**Fundc2, FUN14 domain-containing protein 2, Mus musculus**

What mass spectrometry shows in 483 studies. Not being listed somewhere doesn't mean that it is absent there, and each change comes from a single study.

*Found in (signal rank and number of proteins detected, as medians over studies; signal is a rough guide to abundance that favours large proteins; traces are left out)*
- muscle-tendon junction  #240 of 3400 (1 study)
- lung adenocarcinoma cells  #510 of 5500 (1 study)
- tendon  #420 of 3600 (1 study)
- skeletal muscle  #400 of 3200 (16 studies, middle half 340 to 770)
- superior mesenteric artery  #350 of 2400 (1 study)
- extensor digitorum longus muscle  #480 of 3400 (2 studies, 340 to 630)
- soleus muscle  #580 of 4200 (7 studies, 210 to 1100)
- kidney tubules  #690 of 6100 (2 studies, 670 to 710)
- hematopoietic progenitor cells  #740 of 6600 (1 study)
- right ventricle  #640 of 4800 (4 studies, 360 to 1000)
- right atrium  #700 of 5500 (2 studies, 640 to 760)
- skeletal muscle fibers  #360 of 1500 (3 studies, 350 to 390)
- left atrium  #770 of 5300 (2 studies, 730 to 810)
- peritoneal mast cells  #730 of 4700 (1 study)
- left ventricle  #740 of 4700 (6 studies, 370 to 1300)
- C2C12 myotubes  #750 of 4700 (2 studies, 440 to 1000)
- cortex  #900 of 6700 (1 study)
- heart infarct border zone  #590 of 2900 (1 study)
- cardiac outflow tract  #880 of 6200 (1 study)
- quadriceps muscle  #630 of 3100 (3 studies, 510 to 800)
- triceps brachii muscle  #510 of 2000 (1 study)
- tibialis anterior muscle  #550 of 2000 (3 studies, 450 to 980)
- muscle  #750 of 3500 (2 studies, 420 to 1100)
- thoracic aorta  #1100 of 7900 (1 study)
- heart left ventricle  #710 of 2900 (7 studies, 210 to 820)
- visceral adipose tissue  #1200 of 8700 (1 study)
- primary neurons  #1300 of 9200 (1 study)
- flexor digitorum brevis muscle  #550 of 1700 (1 study)
- brown adipose tissue  #910 of 4500 (10 studies, middle half 840 to 1200)
- gastrocnemius muscle  #750 of 3100 (6 studies, 320 to 1200)
- circle of Willis  #900 of 4000 (1 study)
- subcutaneous adipose tissue  #1400 of 8700 (1 study)
- gonadal white adipocytes  #1300 of 7600 (1 study)
- BV-2 cells  #1200 of 6000 (3 studies, 1100 to 1400)
- liver sinusoidal endothelial cells  #1300 of 6500 (1 study)
- rectus femoris muscle  #820 of 2700 (1 study)
- hypothalamus  #1300 of 6700 (4 studies, 940 to 3200)
- reticulocytes  #730 of 2000 (1 study)
- tenocytes  #1300 of 6200 (1 study)
- gastric epithelial cells  #1100 of 4400 (1 study)
- IMG microglial cells  #1500 of 7700 (2 studies, 1100 to 1900)
- spinal cord stem cell cultures  #1200 of 4900 (1 study)
- Hepa 1-6 cells  #1300 of 6100 (2 studies, 970 to 1700)
- heart  #1000 of 3500 (32 studies, middle half 660 to 1200)
- fetal liver HSPCs  #1100 of 3800 (1 study)
- neural retina  #1300 of 5300 (1 study)
- Pfa1 cells  #1100 of 4100 (1 study)
- brain endothelial cells  #1300 of 4900 (4 studies, 760 to 2500)
- cerebellum  #1500 of 6600 (5 studies, 1100 to 2600)
- paw skin  #1600 of 6900 (2 studies)
- GT1-7 cells  #1200 of 3700 (1 study)
- cardiomyocytes  #820 of 1800 (3 studies, 690 to 880)
- hippocampal neurons  #1700 of 7300 (2 studies, 1500 to 1800)
- spinal cord  #1400 of 5300 (2 studies, 1400 to 1500)
- MIN6 cells  #1500 of 5600 (2 studies, 1300 to 1700)
- Y1 cells  #1200 of 3400 (1 study)
- pancreas  #1800 of 7400 (2 studies, 1200 to 2300)
- glomeruli  #2000 of 9700 (1 study)
- CLU177 cells  #1300 of 4100 (1 study)
- inhibitory forebrain neurons  #1300 of 3800 (1 study)
- bone marrow  #1700 of 6200 (3 studies, 540 to 3400)
- pancreatic cancer cells  #1800 of 7100 (1 study)
- peritoneal macrophages  #1800 of 6800 (1 study)
- B16-F10 cells  #1900 of 7400 (1 study)
- epididymal white adipose tissue  #1600 of 5500 (4 studies, 1500 to 1900)
- spleen  #2100 of 7800 (8 studies, middle half 1900 to 3400)
- dorsal root ganglion  #2100 of 7900 (3 studies, 1900 to 2100)
- kidney  #1700 of 5200 (23 studies, middle half 1200 to 2100)
- muscle stem cells  #1800 of 5900 (2 studies, 1500 to 2200)
- cerebral microvessels  #1100 of 2300 (1 study)
- small intestine epithelium  #1700 of 4900 (1 study)
- ventral tegmental area  #1400 of 3200 (1 study)
- retina  #1700 of 4600 (8 studies, middle half 1600 to 1800)
- cancer-associated fibroblasts  #1800 of 5500 (1 study)
- colon epithelium (Mus musculus with Citrobacter rodentium)  #2000 of 6300 (1 study)
- hippocampal CA pyramidal cell layer  #1500 of 3800 (1 study)
- pancreatic cancer organoids  #1800 of 5100 (1 study)
- dentate gyrus granule cell layer  #1600 of 3700 (1 study)
- colon  #2400 of 8800 (3 studies, 1000 to 2700)
- back skin  #1500 of 3600 (1 study)
- embryonic fibroblasts  #2000 of 6400 (20 studies, middle half 1700 to 2500)
- brainstem  #1800 of 5000 (2 studies, 1400 to 2300)
- peritoneal exudate cells  #1800 of 4700 (1 study)
- diaphragm  #2100 of 6100 (1 study)
- mIMCD3 cells  #2000 of 5500 (1 study)
- glomerular endothelial cells  #1700 of 4000 (1 study)
- glomerulus  #1800 of 4200 (3 studies, 580 to 2300)
- thymus  #2400 of 7900 (2 studies, 2100 to 2700)
- adipose tissue  #2200 of 6500 (1 study)
- cortical neurons  #2200 of 6500 (4 studies, 1600 to 2500)
- neuroblastoma tumor  #2500 of 8200 (2 studies, 1100 to 3900)
- mast cells  #2200 of 6600 (1 study)
- C2C12 cells  #2200 of 6100 (2 studies, 930 to 3400)
- intestinal organoids  #2100 of 5300 (2 studies, 2000 to 2100)
- bEnd.3 cells  #2100 of 5300 (2 studies, 2000 to 2200)
- brain  #2300 of 6000 (29 studies, middle half 1900 to 2700)
- cultured hippocampal neurons  #2000 of 4400 (1 study)
- aorta  #2000 of 4400 (3 studies, 1700 to 2700)
- striatum  #2300 of 6100 (6 studies, 1400 to 4200)
- preCFU-E bone marrow progenitors  #2000 of 4400 (1 study)
- testis  #2700 of 7800 (4 studies, 1100 to 5200)
- cerebral cortex  #2500 of 6600 (9 studies, middle half 2000 to 2700)
- hippocampus  #2200 of 5100 (24 studies, middle half 1700 to 2900)
- skin  #2300 of 5500 (2 studies, 1700 to 2800)
- natural killer cells  #2100 of 4600 (2 studies, 1600 to 2500)
- lymph node T cells  #2600 of 7000 (1 study)
- CD4+ T cells  #2600 of 7100 (6 studies, 2000 to 3400)
- small cell lung cancer cells  #2400 of 5700 (1 study)
- B16 cells  #2300 of 5600 (1 study)
- astrocytes  #2600 of 6800 (2 studies, 1400 to 3800)
- forebrain excitatory neurons  #2200 of 4700 (1 study)
- N9 microglia  #2500 of 6300 (1 study)
- intestinal epithelial cells  #2700 of 7300 (1 study)
- embryonic stem cells  #2300 of 5200 (17 studies, middle half 1800 to 3000)
- macrophages  #2400 of 5500 (2 studies, 1900 to 2900)
- mixed forebrain culture  #1900 of 3300 (1 study)
- fibroblasts  #2600 of 6400 (2 studies, 2100 to 3200)
- cortical cultures (Mus musculus with Human alphaherpesvirus 1)  #2100 of 4100 (1 study)
- lymph node fibroblastic reticular cells  #1800 of 2800 (1 study)
- prefrontal cortex  #2500 of 5600 (4 studies, 2000 to 4000)
- colon epithelial cells  #2600 of 5800 (4 studies, 1900 to 2900)
- gonadal adipose tissue  #2700 of 6400 (1 study)
- stomach  #3000 of 7700 (3 studies, 2700 to 3600)
- pancreatic epithelial cells  #2500 of 5400 (1 study)
- thalamus  #3200 of 8800 (1 study)
- LLC cells  #2600 of 5500 (1 study)
- naive CD8+ T cells  #2300 of 4300 (1 study)
- colon (Mus musculus with Citrobacter rodentium)  #2400 of 4700 (1 study)
- pluripotent stem cells  #2900 of 7000 (1 study)
- MEF cells  #2500 of 5100 (1 study)
- calvarial osteoblasts  #2500 of 4800 (1 study)
- sciatic nerve  #3000 of 7000 (3 studies, 1600 to 3600)
- forepaw  #2100 of 3500 (1 study)
- pancreatic islets  #3000 of 7200 (4 studies, 1900 to 3700)
- ovary  #3200 of 7900 (1 study)
- lineage-negative bone marrow cells  #2300 of 4000 (1 study)
- CD8+ T cells  #2900 of 6800 (10 studies, middle half 2500 to 3000)
- subcutaneous white adipose tissue  #2800 of 6100 (3 studies, 1700 to 3500)
- activated B cells  #3200 of 7800 (2 studies, 2400 to 4000)
- preMegE bone marrow progenitors  #2400 of 4200 (1 study)
- cortical cultures  #2400 of 4200 (1 study)
- cortical astrocytes  #3000 of 6500 (1 study)
- cytotoxic T cells  #3000 of 6600 (5 studies, 2600 to 4400)
- bone marrow-derived macrophages  #2900 of 6200 (7 studies, 1900 to 4100)
- T-cell blasts  #2400 of 4100 (1 study)
- splenic red pulp macrophages  #3000 of 6400 (1 study)
- blood basophils  #2300 of 3700 (1 study)
- Ba/F3 cells  #2800 of 5300 (2 studies, 2300 to 3200)
- lung fibroblasts  #3200 of 7100 (1 study)
- ML-1 cells  #3200 of 7000 (1 study)
- microglia  #3000 of 6000 (7 studies, 1200 to 4100)
- cultured microglia  #3300 of 7000 (1 study)
- mesangial cells  #2300 of 3500 (1 study)
- large intestine  #3400 of 7300 (1 study)
- forebrain  #3400 of 7600 (1 study)
- cortico-hippocampal neurons  #2500 of 4000 (1 study)
- blood progenitor cells  #3600 of 8300 (1 study)
- alveolar macrophages  #2500 of 4000 (1 study)
- marginal zone B cells  #2800 of 4900 (1 study)
- splenic marginal zone B cells  #2800 of 4900 (1 study)
- hepatocytes  #3400 of 7100 (2 studies, 2600 to 4200)
- T cells  #3100 of 6100 (3 studies, 2600 to 3600)
- lung  #3200 of 6300 (14 studies, middle half 2600 to 3500)
- B cells  #3200 of 6000 (3 studies, 1800 to 4200)
- preosteoclasts  #3000 of 5600 (1 study)
- primary myoblasts  #2600 of 4100 (1 study)
- RAW264.7 cells  #2900 of 4900 (3 studies, 930 to 3400)
- corpus callosum  #3000 of 5100 (2 studies, 2400 to 3500)
- jejunum  #3700 of 7600 (2 studies, 3500 to 3900)
- small intestine  #3500 of 6900 (1 study)
- NIH-3T3 cells  #3000 of 4900 (5 studies, 2200 to 3300)
- spleen B cells  #3300 of 5900 (2 studies, 2900 to 3700)
- neural stem cells  #2700 of 4000 (3 studies, 1600 to 3900)
- podocytes  #3200 of 5500 (2 studies, 2200 to 4200)
- Th2 cells  #3700 of 7200 (2 studies, 3600 to 3800)
- LM3 cells  #3300 of 5800 (1 study)
- liver  #3500 of 6400 (25 studies, middle half 2600 to 4000)
- embryo head  #3800 of 7400 (1 study)
- spinal cord macrophages  #4100 of 8400 (1 study)
- spermatogonia  #3800 of 7300 (1 study)
- cortical GFP-negative cells  #3100 of 4700 (1 study)
- pelvis  #3600 of 6100 (1 study)
- spinal cord neural stem cells  #3300 of 5400 (1 study)
- MH22a cells  #3700 of 6300 (1 study)
- forearm bone  #3800 of 6400 (1 study)
- skin fibroblasts  #3500 of 5400 (1 study)
- intestine  #4300 of 7800 (2 studies, 3600 to 5000)
- lung tumor  #3600 of 5500 (1 study)
- gastruloids  #3600 of 5500 (1 study)
- kidney glomerulus  #4700 of 8800 (1 study)
- AML cells  #3700 of 5600 (1 study)
- femur  #4000 of 6200 (1 study)
- embryo  #3800 of 5700 (1 study)
- hepatoma cells  #4700 of 8600 (1 study)
- distal colon  #4100 of 6000 (1 study)
- Th17 cells  #4200 of 6000 (1 study)
- ileum  #4300 of 6100 (1 study)
- somites  #5200 of 7500 (1 study)

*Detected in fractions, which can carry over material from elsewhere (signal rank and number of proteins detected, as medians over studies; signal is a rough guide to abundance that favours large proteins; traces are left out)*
- brain microvessels, microvascular fragments  #500 of 9100 (1 study)
- hippocampus, autophagic vesicles  #360 of 1800 (1 study)
- skeletal muscle, mitochondria  #240 of 800 (2 studies, 170 to 300)
- heart, mitochondria  #320 of 1300 (6 studies, 190 to 410)
- heart left ventricle, soluble fraction  #740 of 5500 (1 study)
- C2C12 cells, cytoplasm  #830 of 6900 (1 study)
- brown adipocytes, mitochondria  #580 of 3200 (1 study)
- brain, mitochondria  #470 of 1900 (1 study)
- heart, membranes  #710 of 3800 (2 studies, 490 to 920)
- brain and spinal cord, myelin  #820 of 4400 (1 study)
- heart, decellularized extracellular matrix  #670 of 2600 (1 study)
- inferior colliculus, synaptosome-enriched P2 fraction  #920 of 4700 (1 study)
- striatum, synaptosomes  #1300 of 7800 (1 study)
- brain, synaptic vesicles  #820 of 3100 (1 study)
- bone marrow, membranes  #1400 of 8900 (1 study)
- GT1-7 cells, light organelle pellet  #900 of 3500 (1 study)
- mesothelial cells, membranes  #1300 of 6000 (1 study)
- gastrocnemius muscle, soluble fraction  #1100 of 4300 (1 study)
- brown adipose tissue, mitochondria  #1300 of 4300 (1 study)
- cerebral cortex, synaptoneurosomes  #2100 of 8600 (1 study)

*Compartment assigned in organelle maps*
- mitochondrion  cortical neurons, primary neurons, liver, E14TG2a cells

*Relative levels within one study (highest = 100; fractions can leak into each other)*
- right ventricle 100, right atrium 54, left ventricle 53, left atrium 47
- kidney 100, brain 53, liver 21
- muscle-tendon junction 100, skeletal muscle 93, tendon 47
- BV-2 cells 100, cultured microglia 14, microglia 6
- kidney 100, brain 66, liver 42
- heart 100, skeletal muscle 93, brain 52, kidney 38, down to small intestine 13
- dorsal spinal cord 100, paw skin 79, dorsal root ganglion 56, sciatic nerve 30
- fractions of 4T1 cells: blebbisomes 100, 2800 g pellet 77, large extracellular vesicles 18, motile vesicles 12, down to small extracellular vesicles 3

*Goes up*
- primary B cells from mouse lymph nodes | activated vs naive | 6.4× (n=3)
- CD19+ B cells sorted from lymph nodes of adult C57BL/6 mice | LPS and IL-4 (24 h) vs naive | 2.7× (n=3)
- B cells purified from lymph nodes of adult C57BL/6 mice | anti-CD40 (40 h) vs naive | 3× (n=3)
- B cells purified from lymph nodes of adult C57BL/6 mice | anti-CD40 + IL-4 (40 h) vs naive | 2.7× (n=3)
- B cells purified from lymph nodes of adult C57BL/6 mice | anti-IgM (40 h) vs naive | 3.8× (n=3)
- B cells purified from lymph nodes of adult C57BL/6 mice | anti-IgM + anti-CD40 (40 h) vs naive | 3.2× (n=3); this study has 2 more such comparisons
- membrane fraction of bone marrow cells from INR leukemic mice co-cultured with bone marrow endothelial cells | Compound 27 Elovl1 inhibitor (7 days) vs vehicle | 1.7× (n=3)
- bone marrow-derived macrophages from mice | LPS (6 h) vs untreated, wild type | quantified only in WT LPS 6h (n=3)
- bone marrow-derived macrophages from mice | LPS (24 h) vs untreated, wild type | quantified only in WT LPS 24h (n=3)
- bone marrow-derived macrophages from mice | LPS (48 h) vs untreated, wild type | quantified only in WT LPS 48h (n=3)
- brain of C57BL/6J mice | 4 weeks vs 1 week of age | 1.7× (n=9)
- brown adipose tissue of mice | 12 weeks high-fat diet vs chow diet, in wild type | 1.4× (n=4)
- in vitro activated cytotoxic T lymphocytes from mouse, maintained in IL-2 | 4.5 h anti-CD3 restimulation vs IL-2 only, Usp30 knockout | 1.6× (n=4)
- mouse embryonic fibroblasts and early iPSC colonies during reprogramming with Yamanaka factors | CYLD-deficient vs wild-type, day 3 of reprogramming | 1.6× (n=3)
- mouse embryonic fibroblasts and early iPSC colonies during reprogramming with Yamanaka factors | CYLD-deficient vs wild-type, day 4 of reprogramming | 1.8× (n=3)
- mouse embryonic stem cells (E14TG2a) differentiated towards epiblast-like cells | 72 h of epiblast-like cell induction vs untreated | 1.9× (n=4)
- mouse embryonic stem cell-derived gastruloids | 96 h vs 0 h | 1.5× (n=3)
- hippocampus of adult mice | type 2 diabetes (DMSO vehicle) vs healthy control | 1.9× (n=4)
- kidney of C57BL/6J mice | 4 weeks vs 1 week of age | 1.8× (n=10)
- mouse kidney medullary (KM) cells | ethanol vs untreated, in Bbs4 knockout cells | quantified only in Bbs4 KO EtOH (n=3)
- liver of male C57BL/6 mice | CCl4 vs olive oil control | 1.4× (n=3)
- ultrapure mitochondria isolated from liver of adult male C57BL/6N mice on a chow diet | IMT vs vehicle, both on a chow diet | 2.1× (n=3)
- liver of mice | advanced NASH (fibrotic) vs normal | 1.6× (n=8)
- liver of mice | liver-specific Lonp1 knockout vs wild type | 1.8× (n=3)
- mouse embryonic fibroblast (MEF) cells | osmotic stress (sucrose 450 mosm/L, 24 h) vs control medium, both Bpgm knockdown | 1.6× (n=5)
- proximal colon of mice | treated vs untreated | 1.9× (n=8)

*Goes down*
- primary B cells from mouse lymph nodes | MYCi361 vs untreated, both activated | 1.7× (n=3)
- splenic CD23+ B cells from mice, purified and stimulated in vitro | TLR9 ligand added vs none, in wild-type B cells stimulated with anti-IgM and anti-CD40 | 2.3× (n=4)
- splenic CD23+ B cells from mice, purified and stimulated in vitro | TLR9 ligand added vs none, in Rock1 knockout B cells stimulated with anti-IgM and anti-CD40 | 2.5× (n=4)
- tibial bone marrow of adult male C57BL/6JCrl mice | adenine-induced chronic kidney disease vs control diet, both vehicle-treated | 1.5× (n=5)
- primary CD4+ T cells from mice transduced with a Foxk1 vector vs primary CD4+ T cells from mice transduced with an empty vector | FOXK1 overexpression vs empty vector, both activated with CD3/CD28 for 24 h | 1.5× (n=4)
- in vitro activated cytotoxic T lymphocytes from mouse, maintained in IL-2 | Usp30 knockout vs wild type, IL-2 maintained | 5.8× (n=4)
- in vitro activated cytotoxic T lymphocytes from mouse, maintained in IL-2 | Usp30 knockout vs wild type, both restimulated with anti-CD3 for 4.5 h | 3.6× (n=4)
- in vitro activated cytotoxic T lymphocytes from mouse, maintained in IL-2 | Usp30 knockout vs wild type, both restimulated with anti-CD3 for 4.5 h plus cycloheximide | 6.3× (n=4)
- in vitro activated cytotoxic T lymphocytes from mouse, maintained in IL-2 | cycloheximide vs none, during 4.5 h anti-CD3 restimulation, Usp30 knockout | 2× (n=4)
- mouse embryonic fibroblasts and early iPSC colonies during reprogramming with Yamanaka factors | day 3 vs day 0 of reprogramming, CYLD-deficient | 1.5× (n=3)
- 46C mouse embryonic stem cells | 2i + LIF medium vs serum + LIF medium | 1.7× (n=2)
- ultrapure mitochondria isolated from hearts of 17-week-old mice | Ssbp1 knockout vs control | 1.3× (n=5)
- heart tissue of mice | heterozygous Chchd10 mutant knock-in vs wild type | 1.8× (n=4)
- heart of young mice | cardiac-specific Cox10 knockout vs wild type | 1.4× (n=5)
- Percoll-purified mitochondria from hearts of mice | Tfam knockout vs control | 2.3× (n=2)
- Percoll-purified mitochondria from hearts of mice | Mterf4 knockout vs control | 1.7× (n=4)
- Percoll-purified mitochondria from hearts of mice | Lrpprc knockout vs control | 1.7× (n=3)
- hearts of mice | Rbm20-R636Q homozygous (DCM) vs wild type, both given PBS | 1.5× (n=4)
- NP-40 soluble fraction of left ventricles of 14-17 week old mice | Rbm20 P635L knock-in vs wild type | 1.7× (n=6)
- NP-40 soluble fraction of left ventricles of 14-17 week old mice | Rbm20 R636Q knock-in vs wild type | 2.1× (n=6)
- mini-gut organoids grown from mouse Lgr5+ intestinal stem cells in Matrigel | differentiated enterocyte-like state (Wnt inhibition with IWP-2) vs crypt-like state (Wnt stimulation with CHIR99021) | 2× (n=3)
- mouse macrophages in culture | Neisseria OMVs (50 µg/mL, 24 h) vs PBS | 1.5× (n=3)
- SILAC heavy-labelled mouse MIN6 insulinoma cells | lean-mouse adipocyte EVs (ultracentrifugation) vs vehicle | 1.9× (n=4)
- laser-microdissected type I fibers of soleus and tibialis anterior muscle from mice | homozygous R349P desmin knock-in vs wild type, type I fibers | 2.8× (n=3)
- sorted male germ cells from mouse testis | early pachytene vs zygotene spermatocytes | 2.2× (n=3)
- superior mesenteric artery of 14-week-old mice | smooth muscle-specific LRP1 knockout vs wild type | 3.6× (n=4)

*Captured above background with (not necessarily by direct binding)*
- streptavidin pull-downs of biotinylated proteins from isolated cortical blood vessels of adult mice with astrocyte-specific AAV expression | astrocyte TurboID endfoot pull-down vs tdTomato control pull-down, both PBS-injected | quantified only in TurboID PBS (n=3)

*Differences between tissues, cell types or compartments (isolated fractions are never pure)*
- Mus musculus | brain capillary fraction vs whole brain lysate | 1.7× higher (n=4)
- Mus musculus | GFP-positive interneurons vs GFP-negative cells, both sham | 1.7× higher (n=6)
- Mus musculus | dorsal spinal cord vs dorsal root ganglia | 1.8× higher (n=6)
- Mus musculus mitochondria | heart vs brown adipose tissue | 3.5× higher (n=5)
- Mus musculus mitochondria | heart vs skeletal muscle mitochondria, fed | 2.2× lower (n=5)
- Mus musculus | kidney vs brain | 1.9× higher (n=2)
- Mus musculus | kidney vs brain | 1.5× higher (n=2)
- Mus musculus | liver vs brain | 2.5× lower (n=2)
- Mus musculus | liver vs brain | 1.6× lower (n=2)
- Mus musculus | sorted mast cells vs total peritoneal exudate cells | 5.3× higher (n=6)
- Mus musculus | outer nuclear layer vs photoreceptor segments, in control mice | 2.6× lower (n=6)
- heart tissue of mice | right atrium vs right ventricle | 1.5× lower (n=3)
- myosin-heavy-chain-immunolabeled, laser-microdissected skeletal muscle fibers from soleus and tibialis anterior of wild-type mice | type IIb vs type I fibers | 2.6× higher (n=15)
- myosin-heavy-chain-immunolabeled, laser-microdissected skeletal muscle fibers from soleus and tibialis anterior of wild-type mice | type IIx vs type I fibers | 3.8× higher (n=13)
- soleus muscle of mice, dissected into parts | tendon vs central muscle | 2× lower (n=4)
- soleus muscle of mice, dissected into parts | tendon vs muscle-tendon junction | 2.1× lower (n=4)

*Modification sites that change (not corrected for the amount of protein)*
- S5 phosphorylation (Q9D6K8): mouse 3T3-L1 adipocytes differentiated in culture | dexamethasone vs untreated, both insulin-stimulated | 9.4× higher (n=4)
- S5 phosphorylation (Q9D6K8): mouse 3T3-L1 adipocytes differentiated in culture | antimycin A vs untreated, both insulin-stimulated | 28× higher (n=4)
- S5 phosphorylation (Q9D6K8): mouse 3T3-L1 adipocytes differentiated in culture | antimycin A vs untreated, both unstimulated | 18× higher (n=4)
- S5 phosphorylation (Q9D6K8): ULK1/ULK2 double knockout mouse embryonic fibroblasts | human ULK1 re-expression vs vector control, both starved in HBSS | 17× higher (n=5)